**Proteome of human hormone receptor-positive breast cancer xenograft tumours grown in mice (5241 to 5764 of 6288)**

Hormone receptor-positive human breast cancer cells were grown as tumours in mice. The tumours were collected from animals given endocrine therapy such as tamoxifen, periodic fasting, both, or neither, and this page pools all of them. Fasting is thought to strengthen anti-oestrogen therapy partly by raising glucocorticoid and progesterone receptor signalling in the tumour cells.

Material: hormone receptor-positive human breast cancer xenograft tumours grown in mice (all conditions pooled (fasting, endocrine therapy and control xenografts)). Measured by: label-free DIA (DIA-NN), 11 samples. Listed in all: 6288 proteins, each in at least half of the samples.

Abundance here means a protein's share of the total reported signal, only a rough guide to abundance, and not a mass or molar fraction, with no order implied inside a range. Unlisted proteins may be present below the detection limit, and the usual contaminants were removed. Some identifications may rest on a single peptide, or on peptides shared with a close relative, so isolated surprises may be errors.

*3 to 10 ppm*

• AAR2
• ABCB10
• ABCC1
• ABL2
• ACOT8
• ACP6
• ACSS2
• ACTN3
• ADAM5
• ADAT1
• ADCY9
• ADD3
• AFF3/CLINT1
• AFG2B
• AGPAT5
• AHR
• AHSG
• AKAP10
• ALG3
• AMBRA1
• ANAPC16
• ANAPC4
• ANAPC5
• ANKRD13A
• ANKRD28
• ANKRD44
• ANKRD52
• AP1AR
• AP1S2/AP1S1
• AP4B1
• APBB2
• APOD
• APPL2
• ARHGAP27
• ARHGEF35/ARHGEF5
• ARHGEF5
• ARK2N
• ARL14EP
• ARL15
• ARSB
• ASAP1
• ASAP2
• ASF1A
• ATAD2B
• ATF7IP2
• ATG101
• ATG16L1
• ATG5
• ATP6V0C
• ATP7A
• ATP9A
• ATPAF2
• B3GALT6
• BAG4
• BANP
• BCL2
• BEND3
• BLM
• BLMH
• BOLA3
• BORCS5
• BRAP
• BRD1
• BRD9
• BRWD1
• BUD13
• C1orf52
• C2CD2L
• C5orf24
• C6orf132
• CACUL1
• CAMKMT
• CARD19
• CASZ1
• CC2D1B
• CCDC102A
• CCDC186
• CCDC88C
• CD109
• CDAN1
• CDC20
• CDC26
• CDH11
• CDH13
• CDK12
• CDKAL1
• CDKN1A
• CENPC
• CENPV
• CEP85
• CFB
• CGAS
• CGNL1
• CHM
• CHST14
• CHURC1
• CLCN7
• CLDN7
• COL21A1
• COL4A1/COL4A5
• COMMD10
• COMMD7
• CPA3
• CPQ
• CPSF4
• CRAT
• CRCP
• CRTAP
• CSNK1G2
• CTNND2
• CTSS
• CUTC
• CWC25
• CYTH2
• DCAF6
• DCTD
• DCTN5
• DDHD1
• DENND10P1/DENND10
• DENND4C
• DHRS11
• DIAPH2
• DIP2A/DIP2C
• DIP2C
• DIPK2A
• DMD
• DNAAF2
• DNAJC21
• DNAJC5
• DOCK8/DOCK7
• DOK7
• DPY19L3
• DST
• DYNC2I2
• DYNLRB1
• E2F4
• ECT2
• EEF1AKMT1
• EEIG1
• EFEMP1
• EFHD1
• EHBP1
• ELL
• ELMO2
• EPC1
• ERCC2
• ERCC4
• ERCC5
• ERCC6L
• EXOSC3
• F8A1
• FAM107B
• FAM234A
• FAM76A
• FANCD2
• FBXL15
• FBXO21
• FBXO28
• FHIP2A
• FHIT
• FLCN
• FMNL3
• FRMD8
• FSD1
• FXN
• GALNT6
• GATC
• GEN1
• GGPS1
• GINS2
• GK/GK2
• GMIP
• GNPDA2
• GPATCH11
• GPC1
• GPR89A/GPR89B
• GPSM1
• GRPEL2
• GXYLT1
• H2BC14
• H2BC18
• HAUS5
• HCCS
• HERC2
• HIRA
• HLA-E
• HMCN1
• HMGN5
• HMMR
• ICA1
• IFI44
• IFT74
• IGFBP2
• IGHMBP2
• IGSF3
• ILRUN
• INO80B
• INO80C
• INTS8
• IQSEC1
• IRAK4
• IRF2
• IRX5
• ISG20L2
• JADE2
• JAGN1
• JMY
• KCTD18
• KDM1B
• KDM3A
• KDM5B
• KDM5C
• KIDINS220
• KIF14
• KIFAP3
• KLF4
• KLHDC7B
• KRTCAP3
• L3HYPDH
• LAMC2
• LENG1
• LIMK1
• LIN37
• LIN54
• LMO7
• LMTK2
• LONP2
• LRP10
• LRRC1
• LRRC41
• LRRC57
• LTBP1
• LUZP1
• LYRM4
• LYSMD1
• MAD2L1
• MADD
• MAEA
• MAMDC2
• MAML1
• MAP1LC3B2/MAP1LC3B
• MAP2K6
• MAP3K20
• MARVELD2
• MAST4
• MBLAC2
• MCM3AP
• MED11
• MED14
• MED19
• MED23
• MED27
• METTL2A
• METTL9
• MGME1
• MIB1
• MICAL1
• MLST8
• MMP2
• MOCOS
• MPP2/PALS2
• MRC2
• MRPL14
• MTLN
• MTPAP
• MTX3
• MYBPC1
• MYCBP2
• MYO1G
• MYO9B
• NAA40
• NABP2
• NADK
• NARF
• NAV2
• NBEA
• NBEAL2
• NDC80
• NDE1
• NDUFA1
• NDUFAF1
• NDUFC1
• NECTIN4
• NEIL2
• NEURL4
• NKIRAS2
• NPC2
• NPRL3
• NR2C1
• NRDE2
• NSRP1
• NSUN4
• NSUN6
• NUBPL
• NUDT19
• NUDT6
• NUF2
• NXN
• OGFOD1
• OIP5
• ORC3
• ORC5
• OXLD1
• P2RX4
• P4HTM
• PACS2
• PACSIN1
• PAFAH2
• PALM
• PALM3
• PARP4
• PCDH1
• PCDHB16/PCDHGB5
• PDCD2L
• PDP1
• PEAK1
• PEX5
• PF4/PF4V1
• PGS1
• PHACTR4
• PHLDB3
• PI4K2B
• PIAS3
• PICK1
• PIGK
• PIK3C2A
• PIK3CB
• PIK3R4
• PINX1
• PLEKHA5
• PLK1
• POGK
• POGLUT3
• POLE
• POLR3D
• POLRMT
• POTEI
• PPFIA3
• PPP1R11
• PPP1R12C
• PPTC7
• PRDM2
• PRKACB
• PRMT9
• PROSER1
• PROSER2
• PRPH
• PRSS23
• PTER
• PTPRJ
• PTPRS
• PVR
• QRSL1
• QSOX2
• RAB2B
• RAB3A
• RABGGTA
• RAD18
• RALGAPA2
• RAP2B/RAP2C
• RASAL2
• RBBP6
• RBCK1
• RBFA
• RBM7
• RELL1
• RENBP
• RGL2
• RHOD
• RHPN1
• RMND1
• RNASE4
• RND3
• RNF11
• RNF214
• RNF25
• RNF31
• RNPC3
• RP9
• RRAS2
• RREB1
• RUSF1
• RWDD4
• RXRA
• SAAL1
• SAC3D1
• SAP30L
• SCLY
• SDK2
• SELENOM
• SENP1
• SERPINB7
• SETD1A
• SFXN5
• SGF29
• SH2D4A
• SHKBP1
• SHOC2
• SHROOM2
• SIKE1
• SIRT1
• SIRT3
• SIRT6
• SKAP2
• SLAIN2
• SLBP
• SLC25A15
• SLC30A9
• SLC35E1
• SLC4A1
• SLIT3
• SNAPC2
• SNRNP27
• SP1
• SP2
• SPTY2D1
• SREBF1
• SREK1IP1
• SRL
• SRSF8
• SS18L2
• SSBP3
• ST14
• ST3GAL4
• STIM2
• SYNPO2
• SYTL5
• TAB2
• TACC2
• TADA2B
• TAF1
• TAF3
• TAF5
• TAL1
• TAMM41
• TANGO2
• TAOK2
• TAPBPL
• TARBP2
• TASOR
• TBC1D10B
• TBPL1
• TCEAL1
• TCIRG1
• TDP1
• TDRD7
• TEAD1
• TENT4B
• TEX2
• TGFB1
• TGFB1I1
• TGIF2
• THAP4
• THSD4
• TIMP2
• TJAP1
• TMBIM6
• TMCC1
• TMEM126B
• TMEM134
• TMEM14C
• TMEM179B
• TMEM201
• TMEM65
• TMEM87A
• TNFAIP8
• TNN
• TNRC6A
• TNRC6B
• TNS3
• TRAPPC11
• TRIM26
• TRIM41
• TRIO
• TRMT2A
• TRNAU1AP
• TRPT1
• TSC2
• TSC22D3
• TSEN2
• TSR2
• TTC19
• TTC4
• TVP23B
• TWSG1
• TXNL4A
• UBALD1
• UBE2B
• UBE2F
• UBE3C
• UBR2
• UEVLD
• UGT1A4
• ULK3
• UMAD1
• USP19
• USP24
• USP34
• USP43
• VPS26C
• VPS37A
• VRK2
• VWA5A
• WDR47
• WDR48
• WDR59
• WDR89
• WDR91
• WIPI2
• XPA
• ZFAND6
• ZFHX3
• ZFYVE16
• ZMYM4
• ZNF281
• ZNF609
• ZNF629
• ZNF652
• ZNF740
• ZNF771
• ZNFX1
• ZNRF1
• ZWILCH
• ZWINT